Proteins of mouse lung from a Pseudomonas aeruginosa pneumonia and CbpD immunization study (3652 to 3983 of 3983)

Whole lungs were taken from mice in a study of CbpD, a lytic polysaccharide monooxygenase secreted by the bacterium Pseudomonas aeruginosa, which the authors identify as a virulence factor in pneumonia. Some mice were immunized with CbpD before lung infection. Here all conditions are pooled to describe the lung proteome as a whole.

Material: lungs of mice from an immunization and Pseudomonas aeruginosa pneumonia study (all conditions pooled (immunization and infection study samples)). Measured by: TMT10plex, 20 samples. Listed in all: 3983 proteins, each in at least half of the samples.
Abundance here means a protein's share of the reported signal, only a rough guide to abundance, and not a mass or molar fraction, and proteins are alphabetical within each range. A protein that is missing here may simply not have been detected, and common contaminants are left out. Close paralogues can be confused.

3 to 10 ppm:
Aak1; Abcb7; Abcf3; Actn3; Adprhl1; Afg3l2; Agps; Alox12.
Amph; Ank2; Ap3s1; Apaf1; Arf5; Atp1a2; Atp6v0a1; Babam1.
Bcar1; Bcas2; Bcas3; Bltp3b; Brd4; C1qc; C5ar1; Cacna2d1.
Camk2g; Ccdc186; Ccdc88b; Ccdc93; Ccz1; Cd84; Cdc16; Cdc42ep4.
Cdk4; Chmp4c; Cib1; Crnkl1; Ctrb1; Cux1; Cybc1; Cyfip2.
Cyp20a1; D3Ertd751e; Dcaf11; Ddx46; Dhtkd1; Diablo; Dip2b; Dmxl1.
Dnajb2; Dock6; Dop1b; Dpcd; Egln1/Egln3; Ehbp1; Eipr1; Eln.
Elp1; Emc8; Epb41l3; Exoc8; Fam177a1; Fam76a; Fcer1g; Fes.
Frmd8; Fuca2; Fxr2; Gdpd1; Ggact; Gja1; Gnb4; Gne.
Gtf3c3; Gypc/Cntnap2; Hemk2; Hmbox1; Hpf1; Hras; Hspa14; Huwe1.
Ifi211; Ighv1-11; Igkv12-41; Inhba; Ints11; Irak4; Isca1; Itga2.
Itpr3/Itpr1/Itpr2; Jcad; Junb; Kit; Klhl41; Larp4b; Lox; Lrrc8a/Lrrc8c.
Lrrk2; Luc7l; Malt1; Map1a; Mblac1; Mepce; Mettl1; Mien1.
Mki67; Mocos; Morf4l1; Mrpl13; Mtfr1l; Mthfr; Myct1; Myl6b.
Myo1e; Myo1g; Myo9b; Ncam1; Ndufaf2; Ndufb5; Nelfa; Nemf.
Nrbp2; Nsdhl; Nudt19; Nxf1; Ogfod1; Osbpl8; Otub2; Pak4.
Parp12; Pdgfra; Pdlim4; Pes1; Pex5; Pgs1; Phkb; Pkn2.
Ppil4; Ppp1r16b; Ppp1r9a; Ppp4r1; Preb; Pstpip2; Pym1; Splicing factor C9orf78 homolog (Q3TQI7).
UPF0690 protein C1orf52 homolog (Q9CWU4); Rab13; Rab34; Rabgap1; Rae1; Rasa3; Raver1; Rbm4b/Rbm4.
Rbsn; Relch; Rfesd; Ric8a; Rnf14; Rpl22l1; Rps6ka5; Rufy1.
Safb2; Sccpdh; Sde2; Sdf2; Sec61b; Sema4a; Septin1; Serf2.
Serpinb2; Setd3; Sftpc; Sh3bp4; She; Shroom2; Sirt5; Skt.
Slc39a4; Slc43a1; Slc43a3; Slc9a1; Sltm; Smarcd2; Smchd1; Smpd2.
Snx17; Spcs2; Sphk2; Srsf4; Srsf9; Stoml2; Stt3b; Stx2.
Sun2; Surf4; Tacc2; Tbc1d24; Tbk1; Tdrp; Tfe3/Tfeb/Mitf/…; Thumpd3.
Thy1; Tifa; Tmem33; Tmf1; Tp53bp1; Trim56; Trmt61a; Tsg101.
Tsr1; Ttl; Tubg1/Tubg2; Tyw5; U2surp; Ufc1; Ufl1; Unc13d.
Uox; Uprt; Usp25; Usp3; Usp48; Vcpip1; Vps16; Vwa8.
Washc1; Wbp4; Wdr45; Wdr45b; Wwc2; Xpnpep2; Zc3h14; Zfr.
Zgpat; Zhx2; Znf326.

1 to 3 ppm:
A0A2I3BQB5; Ap3s2; Arap3; Ascc3; Cdkn2aip; Chit1; Chm; Clec1b; Crbn; Crybg3; Csf2ra; Dcaf7; Dhx16; Dock1; Dock4; Drap1; Dtna; Ecm1; Eif4g3; Ep300/Crebbp; Fcsk; Foxk1; Gnb5; Gng2; Gnmt; H2-T23; Haao; Heca; Ighv2-9-1; Ik.
Inf2; Irf2bpl; Itga5; Kpna3; Lrrc1; Maea; Mcat; Mindy2; Mknk1; Mospd2; Mrpl21; Mrpl41; Mrps7; Mtor; Otulin; Paf1; Pcm1; Pds5a; Phf11; Phf3; Pirb; Ppp1r21; Prkra; Ptpn14; Uncharacterized protein KIAA1143 homolog (Q8K039); Rab44; Rbpj; RO60; Rrm2b; S1pr1.
Scaf11; Scarf2; Sh2b1/Sh2b2; Smtn; Stat2; Stk3; Sugp1; Syf2; Tbc1d10a; Tmem176b; Trim30a; Trip12; Ubr1; Unc119; Usp6nl; Washc5; Wdr70; Xab2; Zc3h11a; Zcchc8.

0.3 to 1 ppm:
Arfgef2/Arfgef1; Brd2; Bsdc1; Clasp1; Cobl; Eef1akmt1; Kbtbd11; Mboat7; Mre11; Nup35; Pnpla2; Rftn1; Rptor; Slc27a4; Suz12; Synj2bp; Vps33a.